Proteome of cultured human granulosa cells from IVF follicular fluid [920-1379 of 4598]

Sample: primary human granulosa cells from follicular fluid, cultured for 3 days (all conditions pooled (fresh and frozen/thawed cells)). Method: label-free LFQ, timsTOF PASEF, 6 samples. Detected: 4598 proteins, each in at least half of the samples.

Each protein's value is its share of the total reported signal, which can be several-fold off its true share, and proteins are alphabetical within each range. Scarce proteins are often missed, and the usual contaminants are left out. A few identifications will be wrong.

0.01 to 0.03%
- AASS
- ABCC3
- ABCD1
- ABCF1
- ABHD12
- ABRACL
- ACACA
- ACADM
- ACADSB
- ACIN1
- ACSL1
- ACTL6A
- ADD1
- ADH5
- ADPGK
- ADSL
- AGL
- AIMP1
- AIMP2
- AKAP12
- AKAP9
- ALAD
- ALDH6A1
- ALG2
- ANP32B
- ANXA11
- ANXA4
- ANXA7
- AP1M1
- AP2M1
- AP3D1
- APEH
- APRT
- ARL1
- ARPC4
- ARPC5
- ARSB
- ASS1
- ATAD3A
- ATL2
- ATP1B3
- ATP2C1
- ATP5F1D
- ATP5PF
- ATP5PO
- ATP6AP2
- ATP6V1E1
- ATP6V1H
- ATXN10
- BAG2
- BAG6
- BCLAF1
- BLVRB
- BSG
- BTF3
- BTF3L4
- CACYBP
- CAD
- CALD1
- CAPN1
- CAPRIN1
- CAPZA2
- CASK
- CAST
- CBX5
- CCAR1
- CD276
- CDC5L
- CDK5RAP3
- CERS2
- CES2
- CHCHD3
- CHD4
- CHMP4B
- CHP1
- CLIC4
- CLINT1
- CLIP1
- CLPP
- CLPX
- CMPK1
- CNP
- CNPY2
- COG7
- COL4A2
- COPE
- COPS2
- COPS3
- COPS4
- COPS6
- COPS8
- COQ5
- CORO1B
- COTL1
- COX6A1
- CPSF6
- CSDE1
- CSNK2A2
- CTSA
- CUL7
- CYFIP1
- DAZAP1
- DBT
- DCLK1
- DDRGK1
- DDX21
- DDX6
- DHX30
- DNAH14
- DNAJA3
- DNAJC10
- DNAJC13
- DOCK7
- DPP4
- DPP7
- DPYSL2
- DYNC1LI2
- EDC4
- EEA1
- EEF1E1
- EIF1
- EIF2A
- EIF2S2
- EIF3D
- EIF3G
- EIF3H
- EIF3L
- EIF4A2
- EIF4A3
- EIF4E
- EIF5
- ELOC
- EMD
- EPDR1
- ETF1
- ETFDH
- FABP5
- FADS2
- FAHD1
- FAHD2B
- FAM114A1
- FAM3C
- FAM98B
- FARSA
- FERMT2
- FHOD3
- FKBP8
- FLOT2
- FUBP3
- FUS
- GBF1
- GET3
- GFM1
- GFPT1
- GGH
- GLB1
- GLRX3
- GM2A
- GMPPA
- GOLGA3
- GOLGA4
- GOLGA5
- GORASP2
- GPC1
- GRPEL1
- GSN
- GSPT1
- GSTK1
- GSTM3
- GSTO1
- GYS1
- H1-5
- H6PD
- HAGH
- HDGFL2
- HEATR1
- HM13
- HMGCL
- HNRNPA0
- HNRNPAB
- HNRNPLL
- HNRNPUL1
- HPRT1
- HTRA1
- HTT
- IKBIP
- INHA
- ISOC2
- ITGA1
- ITGA5
- ITGAV
- ITPR2
- JUP
- KIF13B
- KPNA4
- KPNA6/KPNA5
- KYAT3
- LASP1
- LGALS3BP
- LIMA1
- LMF2
- LMNB2
- LPP
- LSG1
- LYPLA2
- MAGED2
- MAN2B1
- MANF
- MAP2K2
- MARCKSL1
- MAVS
- MCAM
- MCCC1
- ME1
- MESD
- MGAT5
- MICOS13
- MLEC
- MMUT
- MPI
- MPST
- MRC2
- MRPS22
- MSI2
- MTCH2
- MTDH
- MYBBP1A
- MYO5B
- NACA
- NAGK
- NAGLU
- NASP
- NAT10
- NCEH1
- NCKAP1
- NCSTN
- NDRG1
- NDUFA13
- NDUFA5
- NDUFA9
- NDUFS2
- NFS1
- NHP2
- NIPSNAP2
- NIPSNAP3A
- NIT2
- NME1
- NMT1
- NPR3
- NRDC
- NSUN2
- NUDT21
- NUP133
- NUP205
- NUP214
- NUP98
- NUTF2
- OCIAD1
- OXCT1
- PACSIN2
- PAICS
- PALLD
- PAM
- PANX1
- PAPSS1
- PBXIP1
- PCCA
- PCCB
- PCMT1
- PCYOX1
- PDCD11
- PEA15
- PFKM
- PHEX
- PLAA
- PLD3
- PLXNB2
- PNP
- POFUT2
- PPIF
- PPL
- PPP1CB
- PPP1R7
- PPP2R2A
- PREB
- PRKRA
- PRMT5
- PRPF40A
- PSIP1
- PSMA3
- PSMB3
- PSMB5
- PSMB6
- PSMB7
- PSMD12
- PSMD14
- PSMD4
- PSMD5
- PSMD8
- PTGFRN
- PTMA
- PTPN1
- PTPN11
- PTRH2
- RAB11FIP5
- RAB14
- RAB21
- RAB2A
- RAB3GAP2
- RAB6A
- RAB9A
- RALB
- RANBP1
- RANGAP1
- RBM25
- RBM39
- RBM8A
- RBMXL1
- RCN3
- REEP5
- RETSAT
- RNF213
- RPL13
- RPL18A
- RPL30
- RPL31
- RPL32
- RPS13
- RPS19
- RPS21
- RPS24
- RPS27
- RPS28
- RPS6
- RPS8
- RSL1D1
- RUVBL2
- S100A10
- S100A8
- SAE1
- SAFB
- SAMM50
- SARNP
- SARS2
- SCAMP3
- SCCPDH
- SCP2
- SCRIB
- SCYL1
- SEC16A
- SEC61A1
- SERPINB1
- SERPINB2
- SF1
- SF3B5
- SFN
- SGSH
- SH2D4A
- SKIC8
- SLC16A1
- SLC16A3
- SLC25A1
- SLC25A24
- SLC27A4
- SLC33A1
- SLC39A14
- SLIRP
- SMARCA1
- SMARCC2
- SMC1A
- SMPDL3A
- SNAP23
- SNRNP70
- SNRPD2
- SNRPD3
- SNRPE
- SNU13
- SNX1
- SOAT1
- SPCS2
- SQLE
- SRP72
- SRSF10
- SRSF3
- SSR1
- ST3GAL4
- STAT1
- STT3B
- STX12
- SUCLA2
- SUCLG2
- SUGT1
- SUMO2
- SVIL
- SYAP1
- SYNE2
- TAF15
- TAGLN
- TAP1
- TAP2
- TAPBP
- TBL1XR1
- TBL2
- TBRG4
- TCAF1
- TCF25
- TES
- TEX264
- TFG
- TIAL1
- TIMM44
- TIMM50
- TIPRL
- TKFC
- TM7SF2
- TM9SF2
- TMED5
- TMED7
- TMED9
- TMEM205
- TMEM214
- TMEM97
- TMX3
- TNPO2
- TNS3
- TOM1
- TOMM34
- TOP2B
- TPM1
- TPM2
- TPP2
- TRIM25
- TRPV2
- TRRAP
- TST
- TTN
- TUBA1C
- TUBB2B
- TWF1
- TXNDC12
- TXNRD2
- UBA2
- UBAP2L
- UBE2I
- UBE4A
- UBXN4
- UFSP2
- UNC13D
- UQCRB
- UQCRFS1/UQCRFS1P1
- USP15
- VBP1
- VDAC3
- VPS13C
- VPS26A
- WFS1
- YWHAH
- ZFR
- ZW10
- ZYX